Metabolites in red blood cells infected with Plasmodium falciparum schizonts (DMSO-treated control line)

Human red blood cells infected with the P. falciparum II3 line carrying a rapamycin-excisable (loxP-flanked) PfGNA1 gene were mock-treated with DMSO, synchronized, magnet-enriched for late-stage parasites and extracted with cold methanol. Small polar molecules were measured by reversed-phase LC-MS in negative ion mode. The extract contains both parasite and host red cell metabolites.

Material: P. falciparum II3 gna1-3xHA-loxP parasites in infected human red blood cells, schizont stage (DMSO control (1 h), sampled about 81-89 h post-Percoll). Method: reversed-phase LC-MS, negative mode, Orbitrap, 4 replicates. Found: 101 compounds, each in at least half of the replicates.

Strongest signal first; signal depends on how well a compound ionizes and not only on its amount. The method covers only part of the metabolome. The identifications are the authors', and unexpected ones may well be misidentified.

Glutamic acid; Malic acid; Aspartic acid; dGMP or AMP; 2-Oxoglutaric acid; UMP; 1,3-Bisphosphoglyceric acid; 2,3-Bisphosphoglyceric acid; Glycerol 3-phosphate; Cytidine; Glutathione disulfide; Pyroglutamic acid; IMP; dGDP or ADP; Phenylalanine; Pipecolic acid; Pro-Asp; Pyruvic acid; Hypoxanthine.
5-Aminopentanoic acid or Valine; GMP; 3-Phosphoglyceric acid; Glutamine; Maleic acid; Fumaric acid; NAD+; Glutathione; UDP-glucose; N-Carbamoylaspartic acid; dTMP; UTP; Pro-Glu; UDP; 4-Phosphopantothenic acid; N-Acetylalanine; Tryptophan; CMP; CDP-ethanolamine.
NADP+; Gluconic acid; Guanine; Phosphoenolpyruvic acid; Alanine or Sarcosine; Ribulose 5-phosphate; UDP-N-acetylglucosamine; 6-Phosphogluconic acid; Lysine; myo-Inositol; Pro-Glu-Glu; Hexose phosphate; Histidine; GABA; Fructose 1,6-bisphosphate; dAMP; dTDP; Phosphoserine; Leu-Asp.
Orotic acid; 4-Pyridoxic acid; N-Acetylglutamic acid; Glucosamine 1-phosphate or Glucosamine 6-phosphate; GDP; N-Acetylornithine; dCMP; Nicotinic acid; Pro-Val-Asn-Phe; Uridine; Dihydroorotic acid; Ribose phosphate; Ribose 5-phosphate; dTTP; UDP-glucuronic acid; GDP-mannose; S-Adenosylhomocysteine; Acetyllysine; Octulose phosphate.
PRPP; Sedoheptulose 1-phosphate or Sedoheptulose 7-phosphate; CTP; Thiamine; CDP; Dihydroxyacetone phosphate; N-Acetylaspartic acid; Thiamine pyrophosphate; Sedoheptulose 1,7-bisphosphate; FAD; dATP; N-Acetylglucosamine 1-phosphate or N-Acetylglucosamine 6-phosphate; dCTP; dCDP; N-Acetylglutamine; Thymidine; Acetyl-CoA; Argininosuccinic acid; Pro-Glu-Glu-Lys.
Adenine; CDP-choline; NMN; Octulose bisphosphate; dUMP; XMP.

Glutamate, malate and aspartate lead the list, followed by dGMP or AMP, 2-oxoglutarate and UMP. The bisphosphoglycerates largely reflect the host red cell, which uses 2,3-bisphosphoglycerate to regulate haemoglobin oxygen binding. Short peptides such as Pro-Asp and Pro-Glu are also detected and may derive from the parasite's digestion of host haemoglobin.